Title: Ile-Val

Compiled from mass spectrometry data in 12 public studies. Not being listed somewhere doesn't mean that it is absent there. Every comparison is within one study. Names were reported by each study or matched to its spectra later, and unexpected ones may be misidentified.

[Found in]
blood serum (Homo sapiens); 3 studies
cultured cells (Eggerthella lenta); 1 study
cultured cells (Fusobacterium nucleatum); 1 study
liver (Homo sapiens); 1 study
jejunum lumen (Homo sapiens); 1 study
intestinal lumen (Homo sapiens); 1 study
stool (Homo sapiens); 1 study
blood plasma (Homo sapiens); 1 study
feces (Homo sapiens); 1 study
gill (Palaemon serratus); 1 study
gonad (Palaemon serratus); 1 study
hepatopancreas (Palaemon serratus); 1 study
hippocampus (Rattus norvegicus); 1 study
gastrocnemius muscle (Rattus norvegicus); 1 study
heart (Rattus norvegicus); 1 study
kidney (Rattus norvegicus); 1 study
lung (Rattus norvegicus); 1 study
liver (Rattus norvegicus); 1 study
brown adipose tissue (Rattus norvegicus); 1 study
white adipose tissue (Rattus norvegicus); 1 study
cultured cells (Trypanosoma brucei brucei); 1 study
feces (microbial community with Homo sapiens); 1 study

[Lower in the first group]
serum of adult humans with gallstone disease vs serum of adult humans | gallstone disease with Liver-Gallbladder Damp-Heat syndrome vs healthy | 2.5-fold (n=28)
anaerobic liquid cultures of Eggerthella lenta (cells and medium) | 48 h vs 6 h of growth in BHI-R medium | 1.8-fold (n=3)
anaerobic liquid cultures of Eggerthella lenta (cells and medium) | 48 h vs 6 h of growth in CHG-R medium | 2.3-fold (n=3)
anaerobic liquid cultures of Eggerthella lenta (cells and medium) | 48 h vs 6 h of growth in Mega-R medium | 1.6-fold (n=3)
anaerobic liquid cultures of Fusobacterium nucleatum (cells and medium) | 48 h vs 6 h of growth in CHG medium | 1.9-fold (n=3)
anaerobic liquid cultures of Fusobacterium nucleatum (cells and medium) | 48 h vs 6 h of growth in Mega medium | 2.4-fold (n=3)
gonads of adult male Palaemon serratus prawns vs gonads of adult female Palaemon serratus prawns | male vs female gonads | 17-fold (n=10)